Whole-cell proteome of human cultured cells infected with influenza A virus (1 to 438 of 2631)

Human cultured cells were infected with influenza A virus, a negative-strand RNA virus that uses the host's translation machinery and triggers an interferon response. Total cell lysates were analysed by label-free mass spectrometry. Identifications were made against human proteins only, so viral proteins do not appear.

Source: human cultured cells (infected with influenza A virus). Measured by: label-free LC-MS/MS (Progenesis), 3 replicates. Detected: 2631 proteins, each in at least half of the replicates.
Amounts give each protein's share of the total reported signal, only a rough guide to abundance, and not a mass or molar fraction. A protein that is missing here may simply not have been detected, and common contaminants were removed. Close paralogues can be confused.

Rank	Gene	Share (%)
1	VIM	3.1
2	GAPDH	2.6
3	PKM	2.2
4	ANXA2	1.8
5	ALDH1A1	1.8
6	PLEC	1.6
7	TKT	1.6
8	HSPD1	1.4
9	HSPA8	1.3
10	HSPA1A	1.3
11	HSP90AA1/XPNPEP3	1.2
12	HSPA5/UTS2	1
13	FLNA	1
14	NPM1/CNTNAP4	1
15	H4C1	1
16	HNRNPA2B1	0.99
17	EEF1A1	0.97
18	KRT18	0.96
19	ACTN4	0.87
20	KRT8	0.84
21	LMNA	0.83
22	AKR1B1	0.73
23	AHNAK	0.71
24	HNRNPK	0.71
25	ENO1	0.7
26	MDH2	0.66
27	VCP/KATNAL2	0.65
28	HSPA9	0.64
29	HSP90B1	0.63
30	ATP5F1B	0.6
31	ANXA1	0.56
32	HNRNPU	0.56
33	CLTC	0.55
34	P4HB	0.54
35	TPI1	0.54
36	G6PD	0.52
37	NCL	0.51
38	FLNB	0.5
39	SLC3A2	0.49
40	LGALS1	0.49
41	PFN1	0.48
42	PRDX1	0.47
43	PPIA	0.46
44	HSP90AB1/HSP90AB2P	0.46
45	CALR	0.46
46	LDHA	0.42
47	MYH9	0.41
48	HNRNPC	0.39
49	LRPPRC	0.38
50	ATP5F1A	0.35
51	HSPE1	0.35
52	CFL1	0.34
53	C1QBP	0.34
54	KRT7	0.34
55	DHX9	0.33
56	VDAC1	0.32
57	SPTAN1	0.31
58	SFPQ	0.31
59	PTBP1/PTBP2	0.31
60	CANX	0.31
61	GANAB	0.31
62	ALDOA	0.3
63	DDX5	0.3
64	PDIA3	0.3
65	PRDX3	0.3
66	XRCC5	0.3
67	UGDH	0.3
68	PDIA4	0.28
69	CALM1	0.28
70	XRCC6	0.27
71	AKR1B10	0.27
72	LDHB	0.27
73	ACTG1	0.26
74	SPTBN1	0.25
75	HNRNPM	0.25
76	MATR3	0.25
77	PGK1	0.25
78	PHB1	0.24
79	PRKDC	0.24
80	TUFM	0.24
81	MYOF	0.23
82	HNRNPL	0.23
83	H3-7	0.23
84	PPIB	0.22
85	ACLY	0.22
86	PDIA6	0.21
87	H2BC18	0.21
88	TRIM28	0.21
89	TXNRD1	0.21
90	ALDH3A1	0.21
91	EEF2	0.21
92	ITGB1	0.21
93	VDAC2	0.21
94	HNRNPA3	0.2
95	YWHAZ	0.2
96	RPLP2	0.2
97	EEF1G	0.19
98	SET	0.19
99	RACK1	0.19
100	S100A10	0.18
101	GPI	0.18
102	HSPH1	0.18
103	PGD	0.18
104	YWHAE	0.18
105	EIF5A	0.17
106	PHB2	0.17
107	HNRNPF	0.17
108	RAN	0.16
109	CTSD	0.16
110	ACTB	0.16
111	ILF3	0.15
112	RPSA	0.15
113	RPL4	0.15
114	ILF2	0.15
115	RTN4	0.15
116	HSD17B10	0.15
117	PCNA	0.15
118	SRSF1	0.15
119	RPS27A	0.14
120	RPLP0	0.14
121	NQO1	0.14
122	FASN	0.14
123	SQSTM1	0.14
124	ACTN1	0.14
125	RPL6	0.14
126	TALDO1	0.13
127	PRMT1	0.13
128	UBA1	0.13
129	TAGLN2	0.13
130	DDX17	0.13
131	IQGAP1/IQGAP2	0.13
132	HSPB1	0.13
133	ASPH	0.13
134	ATP2A2	0.13
135	STIP1	0.13
136	HSPA4	0.13
137	NONO	0.13
138	CTSB	0.12
139	AHNAK2	0.12
140	CD44	0.12
141	LRRC59	0.12
142	ETFA	0.12
143	BASP1	0.12
144	UCHL1	0.12
145	RPN1	0.12
146	UQCRC2	0.12
147	PRDX5	0.12
148	KPNB1	0.12
149	CALU	0.12
150	EEF1D	0.12
151	SSB	0.11
152	GSTP1	0.11
153	RPS3	0.11
154	PCBP1	0.11
155	CCT2	0.11
156	EIF4A1	0.11
157	HADHA	0.11
158	PRDX4	0.11
159	YWHAQ	0.11
160	ANXA5	0.11
161	TXN	0.11
162	PA2G4	0.11
163	FUS	0.11
164	CYB5B	0.11
165	POR	0.1
166	DNAJA1	0.1
167	MAT2A	0.1
168	PGAM1	0.1
169	KHSRP	0.1
170	HNRNPD	0.1
171	CCT8	0.1
172	HNRNPUL1	0.1
173	SF3B1	0.099
174	SF3B3	0.099
175	SYNCRIP	0.099
176	TMSB4X	0.098
177	GLUD1	0.098
178	RPL3	0.098
179	RPS8	0.098
180	MIF	0.096
181	PARP1	0.096
182	HNRNPA0	0.096
183	AKR1C3	0.095
184	SLC25A5	0.095
185	CCT4	0.095
186	ECH1	0.095
187	RPL12	0.094
188	SND1	0.093
189	DHX15	0.093
190	GSR	0.093
191	IMMT	0.092
192	PSAP	0.092
193	U2AF2	0.092
194	EEF1B2	0.092
195	RPS12	0.091
196	TRAP1	0.091
197	HNRNPR	0.091
198	MYL6/MYL1	0.091
199	TCP1	0.091
200	ETFB	0.09
201	AIFM1	0.09
202	CCT3	0.09
203	RCN1	0.089
204	APEX1	0.088
205	GOT2	0.088
206	TUBB	0.087
207	NME2	0.086
208	HDGF	0.086
209	CCT5	0.085
210	UQCRC1	0.085
211	FUBP1	0.085
212	PRPF19	0.083
213	CS	0.083
214	ATP1A1	0.083
215	MYO1C	0.082
216	G3BP1	0.081
217	EPRS1	0.081
218	SHMT2	0.081
219	RPL5	0.081
220	DLD	0.08
221	UBA2	0.08
222	RAB7A	0.079
223	PABPC1	0.079
224	VDAC3	0.079
225	TFRC	0.078
226	RBM14	0.077
227	RBBP7	0.077
228	SNRNP200	0.076
229	CCT7	0.076
230	PSME3	0.075
231	RPL7A	0.075
232	HMGB1	0.075
233	CRYZ	0.075
234	AHCY	0.074
235	LMNB1	0.074
236	STOML2	0.074
237	HNRNPH1	0.074
238	PON2	0.073
239	CAVIN1	0.073
240	DDOST	0.072
241	SAE1	0.072
242	RPS7	0.072
243	ACADVL	0.072
244	ERP29	0.072
245	APMAP	0.071
246	ECHS1	0.071
247	RPN2	0.071
248	GLS	0.07
249	RPL30	0.07
250	S100A11	0.07
251	DSTN	0.07
252	SUPT16H	0.07
253	TOMM40	0.069
254	CACYBP	0.069
255	PUF60	0.069
256	CORO1C	0.068
257	EIF2S3	0.068
258	HMGA1	0.067
259	MGST1	0.067
260	HNRNPAB	0.067
261	HNRNPA1	0.067
262	CCT6A	0.066
263	YBX1	0.066
264	HNRNPDL	0.065
265	MCM6	0.065
266	CKAP4	0.064
267	SLC7A5	0.064
268	PFKP	0.064
269	H2BC20P	0.064
270	SLC1A5	0.064
271	PARK7	0.064
272	ALDH18A1	0.063
273	CAND1	0.063
274	SRRM2	0.063
275	MAP1B	0.063
276	PRKCSH	0.062
277	FBL/FBLL1	0.062
278	MCM4	0.061
279	YWHAG	0.061
280	TOMM70	0.061
281	PCBP2	0.06
282	KTN1	0.06
283	IARS1	0.06
284	AKR1C2	0.06
285	MDH1	0.06
286	SDHA	0.059
287	CBX3	0.058
288	PSMA7	0.058
289	DDX21	0.058
290	HADHB	0.058
291	EFTUD2	0.058
292	SSBP1	0.058
293	EPHX1	0.057
294	SERPINH1	0.057
295	RPL9	0.057
296	PRDX6	0.057
297	DYNC1H1	0.057
298	ELAVL1	0.057
299	VAT1	0.056
300	MCM3	0.056
301	S100A6	0.056
302	DDX46	0.056
303	SSRP1	0.056
304	HNRNPH3	0.056
305	OAT	0.056
306	PTGES3	0.056
307	HACD3	0.055
308	OGDH	0.055
309	WDR1	0.054
310	MRPL12	0.054
311	MCM7	0.054
312	SNRPD3	0.054
313	IDH3A	0.054
314	BUB3	0.054
315	RBM39	0.054
316	NASP	0.053
317	ATP5F1D	0.053
318	SNRPD2	0.052
319	MCM2	0.052
320	FKBP4	0.052
321	PSMD2	0.052
322	SF3A1	0.052
323	PLOD2	0.052
324	EIF3A	0.051
325	RPL27	0.051
326	RPS4X	0.051
327	TMPO	0.051
328	EZR/CROCC	0.051
329	RPS2	0.051
330	TXNDC5	0.051
331	DPYSL2	0.051
332	RNH1	0.051
333	MYBBP1A	0.05
334	IARS2	0.05
335	SQOR	0.05
336	KYNU	0.05
337	RAB5C	0.05
338	PSMA1	0.049
339	RPS3A	0.049
340	H2AZ1	0.049
341	SF1	0.049
342	BAG3	0.049
343	SF3B2	0.049
344	ERH	0.049
345	KRT19/KRT13/KRT15	0.048
346	ATP5PO	0.048
347	HNRNPUL2	0.048
348	ANP32B	0.048
349	RBBP4	0.048
350	TIMM50	0.048
351	SLC25A3	0.048
352	MVP	0.048
353	TPR	0.047
354	HYOU1	0.047
355	PSMA6	0.047
356	RSL1D1	0.047
357	PTMA	0.047
358	GMPS	0.046
359	VCL	0.046
360	ACAT1	0.046
361	ARHGDIA	0.046
362	RPS10	0.046
363	RPLP1	0.046
364	PPIF	0.045
365	MYL12B	0.045
366	RPL23	0.045
367	S100A4	0.045
368	RCC1	0.045
369	RECQL	0.045
370	DDX39B	0.045
371	KHDRBS1	0.045
372	EIF4A3	0.045
373	DDX1	0.045
374	CD81	0.045
375	RPL8	0.044
376	RPL15	0.044
377	NUMA1	0.044
378	ITGA3	0.044
379	MSN	0.043
380	SRSF7	0.043
381	NAP1L1	0.043
382	PSMB1	0.043
383	UQCRFS1	0.043
384	NUDT21	0.043
385	CCAR2	0.043
386	CLIC1	0.043
387	RPL23A	0.043
388	TRA2B	0.042
389	SNRPB	0.042
390	COX6B1	0.042
391	BANF1	0.042
392	DDX42	0.042
393	DDX3X	0.042
394	LASP1	0.041
395	PSMD1	0.041
396	RRBP1	0.041
397	RUVBL1	0.041
398	CBR1/CBR3	0.041
399	RPS19	0.041
400	GALNT2	0.041
401	CDC42	0.041
402	CYCS	0.041
403	RPL10A	0.04
404	PSMC3	0.04
405	RPS15A	0.04
406	TARDBP	0.04
407	RPS18	0.04
408	ALYREF	0.04
409	HSD17B4	0.04
410	CTSL	0.04
411	MACROH2A1	0.04
412	PSMD11	0.04
413	API5	0.04
414	ERO1A	0.039
415	PSMA5	0.039
416	EIF2S1	0.039
417	SRSF2	0.039
418	AGR2	0.039
419	PSMA4	0.039
420	TLN1	0.039
421	DDB1	0.039
422	SEPTIN2	0.039
423	RAC1	0.039
424	RPS15	0.039
425	UBE2I	0.038
426	LMNB2	0.038
427	SLC25A11	0.038
428	NDUFS1	0.038
429	LTA4H	0.038
430	RAD23B	0.038
431	ADAR	0.038
432	THRAP3	0.038
433	CLU	0.038
434	COX5A	0.037
435	RPL13	0.037
436	RPS16	0.037
437	LONP1	0.037
438	TAF15	0.037

The most abundant proteins are vimentin, glycolytic enzymes, chaperones of the cytosol, ER and mitochondria, and RNA-binding proteins such as hnRNPs and nucleolin, the usual core of a cultured-cell lysate. Keratins 8 and 18 appear together with vimentin.